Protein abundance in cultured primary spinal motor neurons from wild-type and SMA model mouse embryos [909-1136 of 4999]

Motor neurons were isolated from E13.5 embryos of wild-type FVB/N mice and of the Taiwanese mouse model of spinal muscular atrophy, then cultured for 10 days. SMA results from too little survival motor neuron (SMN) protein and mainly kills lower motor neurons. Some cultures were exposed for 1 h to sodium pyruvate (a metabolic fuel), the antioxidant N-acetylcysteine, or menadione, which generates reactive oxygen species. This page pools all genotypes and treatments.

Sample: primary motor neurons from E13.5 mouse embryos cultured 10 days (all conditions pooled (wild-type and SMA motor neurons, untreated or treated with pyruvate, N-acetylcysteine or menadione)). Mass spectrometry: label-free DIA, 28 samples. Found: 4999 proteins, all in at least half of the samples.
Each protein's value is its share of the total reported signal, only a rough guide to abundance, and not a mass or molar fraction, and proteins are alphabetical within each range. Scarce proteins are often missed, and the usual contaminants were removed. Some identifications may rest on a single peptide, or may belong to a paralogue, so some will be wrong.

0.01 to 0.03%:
Aacs Acetoacetyl-CoA synthetase
Acad9 Complex I assembly factor ACAD9, mitochondrial
Acadsb Short/branched chain specific acyl-CoA dehydrogenase, mitochondrial
Acsl4 Long-chain-fatty-acid--CoA ligase 4
Acsl6 Long-chain-fatty-acid--CoA ligase 6
Add1 Alpha-adducin
Add2 Beta-adducin
Agk Acylglycerol kinase, mitochondrial
Alg2 Alpha-1,3/1,6-mannosyltransferase ALG2
Alyref THO complex subunit 4
Anp32b Acidic leucine-rich nuclear phosphoprotein 32 family member B
Ap1g1 AP-1 complex subunit gamma-1
Aprt Adenine phosphoribosyltransferase
Arhgap39 Rho GTPase-activating protein 39
Armc6 Armadillo repeat-containing protein 6
Arpc5l Actin-related protein 2/3 complex subunit 5-like protein
Arrb1 Beta-arrestin-1
Ass1 Argininosuccinate synthase
Atad1 Outer mitochondrial transmembrane helix translocase
Atat1 Alpha-tubulin N-acetyltransferase 1
Atic Bifunctional purine biosynthesis protein ATIC
Atp2b2 Plasma membrane calcium-transporting ATPase 2
Atp2b4 Plasma membrane calcium-transporting ATPase 4
Atp6v1d V-type proton ATPase subunit D
Bsg Basigin
Btf3l4 Transcription factor BTF3 homolog 4
Bzw1 eIF5-mimic protein 2
Cacna2d1 Voltage-dependent calcium channel subunit alpha-2/delta-1
Cadm2 Cell adhesion molecule 2
Camk2a Calcium/calmodulin-dependent protein kinase type II subunit alpha
Cars1 Cysteine--tRNA ligase, cytoplasmic
Casp3 Caspase-3
Cat Catalase
Cd44 CD44 antigen
Cds2 Phosphatidate cytidylyltransferase 2
Celf2 CUGBP Elav-like family member 2
Cend1 Cell cycle exit and neuronal differentiation protein 1
Chmp4b Charged multivesicular body protein 4b
Clasp2 CLIP-associating protein 2
Clta Clathrin light chain A
Cog3 Conserved oligomeric Golgi complex subunit 3
Copg1 Coatomer subunit gamma-1
Copz1 Coatomer subunit zeta-1
Coro1b Coronin-1B
Cryzl1 Quinone oxidoreductase-like protein 1
Csnk2a1 Casein kinase II subunit alpha
Csnk2b Casein kinase II subunit beta
Ctps1 CTP synthase 1
Cyria CYFIP-related Rac1 interactor A
Dbnl Drebrin-like protein
Dctn1 Dynactin subunit 1
Ddx6 Probable ATP-dependent RNA helicase DDX6
Decr1 2,4-dienoyl-CoA reductase [(3E)-enoyl-CoA-producing], mitochondrial
Dlg2 Disks large homolog 2
Dnajc6 Auxilin
Edil3 EGF-like repeat and discoidin I-like domain-containing protein 3
Efhd2 EF-hand domain-containing protein D2
Eif3d Eukaryotic translation initiation factor 3 subunit D
Eif3e Eukaryotic translation initiation factor 3 subunit E
Eif3f Eukaryotic translation initiation factor 3 subunit F
Eif3j1/Eif3j2 Eukaryotic translation initiation factor 3 subunit J-A
Eif3l Eukaryotic translation initiation factor 3 subunit L
Eif4g1 Eukaryotic translation initiation factor 4 gamma 1
Elavl2 ELAV-like protein 2
Epb41l2 Band 4.1-like protein 2
Ergic1 Endoplasmic reticulum-Golgi intermediate compartment protein 1
Erp44 Endoplasmic reticulum resident protein 44
Etf1 Eukaryotic peptide chain release factor subunit 1
Fhl1 Four and a half LIM domains protein 1
Gad1 Glutamate decarboxylase 1
Gatd3 Glutamine amidotransferase-like class 1 domain-containing protein 3, mitochondrial
Gdap1l1 Ganglioside-induced differentiation-associated protein 1-like 1
Glb1 Beta-galactosidase
Glg1 Golgi apparatus protein 1
Gmfb Glia maturation factor beta
Gna11 Guanine nucleotide-binding protein subunit alpha-11
Gnas Guanine nucleotide-binding protein G(s) subunit alpha isoforms short
Gnpda1 Glucosamine-6-phosphate deaminase 1
Gpc6 Glypican-6
Gpm6b Neuronal membrane glycoprotein M6-b
Gprin1 G protein-regulated inducer of neurite outgrowth 1
Gps1 COP9 signalosome complex subunit 1
Guk1 Guanylate kinase
H2az1/H2az2 Histone H2A.Z
Hacd3 Very-long-chain (3R)-3-hydroxyacyl-CoA dehydratase 3
Hap1 Huntingtin-associated protein 1
Hdgf Hepatoma-derived growth factor
Hdgfl3 Hepatoma-derived growth factor-related protein 3
Hgs Hepatocyte growth factor-regulated tyrosine kinase substrate
Hmga1 High mobility group protein HMG-I/HMG-Y
Hnrnpa0 Heterogeneous nuclear ribonucleoprotein A0
Hsdl1 Inactive hydroxysteroid dehydrogenase-like protein 1
Ipo5 Importin-5
Itgav Integrin alpha-V
Itsn1 Intersectin-1
Kars1 Lysine--tRNA ligase
Klc1 Kinesin light chain 1
Ktn1 Kinectin
Lamtor3 Ragulator complex protein LAMTOR3
Lancl1 Glutathione S-transferase LANCL1
Letm1 Mitochondrial proton/calcium exchanger protein
Lin7c Protein lin-7 homolog C
Lman1 Protein ERGIC-53
Lrpap1 Alpha-2-macroglobulin receptor-associated protein
Lsm3 U6 snRNA-associated Sm-like protein LSm3
Lsm8 U6 snRNA-associated Sm-like protein LSm8
Lta4h Leukotriene A-4 hydrolase
Magoh/Magohb Protein mago nashi homolog
Map2k1 Dual specificity mitogen-activated protein kinase kinase 1
Mapk3 Mitogen-activated protein kinase 3
Me1 NADP-dependent malic enzyme
Mpst 3-mercaptopyruvate sulfurtransferase
Mt2 Metallothionein-2
Mtap S-methyl-5'-thioadenosine phosphorylase
Mtatp8 ATP synthase F(0) complex subunit 8
Mtch2 Mitochondrial carrier homolog 2
Naa15 N-alpha-acetyltransferase 15, NatA auxiliary subunit
Napb Beta-soluble NSF attachment protein
Naxe NAD(P)H-hydrate epimerase
Ndnf Protein NDNF
Ndrg3 Protein NDRG3
Ndufb11 NADH dehydrogenase [ubiquinone] 1 beta subcomplex subunit 11, mitochondrial
Ndufb3 NADH dehydrogenase [ubiquinone] 1 beta subcomplex subunit 3
Ndufb7 NADH dehydrogenase [ubiquinone] 1 beta subcomplex subunit 7
Ndufc2 NADH dehydrogenase [ubiquinone] 1 subunit C2
Ndufs6 NADH dehydrogenase [ubiquinone] iron-sulfur protein 6, mitochondrial
Necap1 Adaptin ear-binding coat-associated protein 1
Nedd4 E3 ubiquitin-protein ligase NEDD4
Negr1 Neuronal growth regulator 1
Nit2 Omega-amidase NIT2
Nln Neurolysin, mitochondrial
Nomo1 BOS complex subunit NOMO1
Nova1 RNA-binding protein Nova-1
Nptx1 Neuronal pentraxin-1
Nrxn1 Neurexin-1
Nsdhl Sterol-4-alpha-carboxylate 3-dehydrogenase, decarboxylating
Nucb1 Nucleobindin-1
Nudt3 Diphosphoinositol polyphosphate phosphohydrolase 1
Ola1 Obg-like ATPase 1
Pacsin1 Protein kinase C and casein kinase substrate in neurons protein 1
Pak2 Serine/threonine-protein kinase PAK 2
Pak3 Serine/threonine-protein kinase PAK 3
Palm Paralemmin-1
Pcmt1 Protein-L-isoaspartate(D-aspartate) O-methyltransferase
Pcyox1 Prenylcysteine oxidase 1
Pdcd5 Programmed cell death protein 5
Pdcd6ip Programmed cell death 6-interacting protein
Pdlim5 PDZ and LIM domain protein 5
Pgm2l1 Glucose 1,6-bisphosphate synthase
Pgrmc2 Membrane-associated progesterone receptor component 2
Pitpna Phosphatidylinositol transfer protein alpha isoform
Pitpnb Phosphatidylinositol transfer protein beta isoform
Plppr3 Phospholipid phosphatase-related protein type 3
Pls3 Plastin-3
Plxna1 Plexin-A1
Pmpcb Mitochondrial-processing peptidase subunit beta
Por NADPH--cytochrome P450 reductase
Ppme1 Protein phosphatase methylesterase 1
Ppp1cb Serine/threonine-protein phosphatase PP1-beta catalytic subunit
Ppp1r7 Protein phosphatase 1 regulatory subunit 7
Ppp2r2a Serine/threonine-protein phosphatase 2A 55 kDa regulatory subunit B alpha isoform
Prepl Prolyl endopeptidase-like
Prpf8 Pre-mRNA-processing-splicing factor 8
Psmb2 Proteasome subunit beta type-2
Psmc4 26S proteasome regulatory subunit 6B
Psmd2 26S proteasome non-ATPase regulatory subunit 2
Psmd5 26S proteasome non-ATPase regulatory subunit 5
Psme2 Proteasome activator complex subunit 2
Ptbp2 Polypyrimidine tract-binding protein 2
Pttg1ip Pituitary tumor-transforming gene 1 protein-interacting protein
Purb Transcriptional regulator protein Pur-beta
Qars1 Glutamine--tRNA ligase
Qki KH domain-containing RNA-binding protein QKI
Rab21 Ras-related protein Rab-21
Rab3c Ras-related protein Rab-3C
Rab6a Ras-related protein Rab-6A
Rab8a Ras-related protein Rab-8A
Rabif Guanine nucleotide exchange factor MSS4
Rai14 Ankycorbin
Rbbp7 Histone-binding protein RBBP7
Rbm14 RNA-binding protein 14
Rcn1 Reticulocalbin-1
Rcn2 Reticulocalbin-2
Rph3a Rabphilin-3A
Rps29 Small ribosomal subunit protein uS14
Sae1 SUMO-activating enzyme subunit 1
Samm50 Sorting and assembly machinery component 50 homolog
Sass6 Spindle assembly abnormal protein 6 homolog
Scamp5 Secretory carrier-associated membrane protein 5
Scarb2 Lysosome membrane protein 2
Sccpdh Saccharopine dehydrogenase-like oxidoreductase
Sec31a Protein transport protein Sec31A
Septin5 Septin-5
Septin9 Septin-9
Sh3bgrl3 SH3 domain-binding glutamic acid-rich-like protein 3
Slc1a6 Excitatory amino acid transporter 4
Slc7a5 Large neutral amino acids transporter small subunit 1
Snap25 Synaptosomal-associated protein 25
Snrnp27 U4/U6.U5 small nuclear ribonucleoprotein 27 kDa protein
Snrpb/Snrpn Small nuclear ribonucleoprotein-associated protein B
Snrpd1 Small nuclear ribonucleoprotein Sm D1
Snrpf Small nuclear ribonucleoprotein F
Snx12 Sorting nexin-12
Src Proto-oncogene tyrosine-protein kinase Src
Stx1a Syntaxin-1A
Synj1 Synaptojanin-1
Timm13 Mitochondrial import inner membrane translocase subunit Tim13
Tmod2 Tropomodulin-2
Tmpo Lamina-associated polypeptide 2, isoforms beta/delta/epsilon/gamma
Tmx1 Thioredoxin-related transmembrane protein 1
Tmx2 Thioredoxin-related transmembrane protein 2
Tpm1 Tropomyosin alpha-1 chain
Trim2 Tripartite motif-containing protein 2
Txndc17 Thioredoxin domain-containing protein 17
Uba2 SUMO-activating enzyme subunit 2
Uba3 NEDD8-activating enzyme E1 catalytic subunit
Ube2i SUMO-conjugating enzyme UBC9
Ube2k Ubiquitin-conjugating enzyme E2 K
Ubfd1 Ubiquitin domain-containing protein UBFD1
Uchl3 Ubiquitin carboxyl-terminal hydrolase isozyme L3
Ufm1 Ubiquitin-fold modifier 1
Ugp2 UTP--glucose-1-phosphate uridylyltransferase
Usp9x Ubiquitin carboxyl-terminal hydrolase 9X
Vbp1 Prefoldin subunit 3
Vps26b Vacuolar protein sorting-associated protein 26B
Vps29 Vacuolar protein sorting-associated protein 29
Vta1 Vacuolar protein sorting-associated protein VTA1 homolog
Ykt6 Synaptobrevin homolog YKT6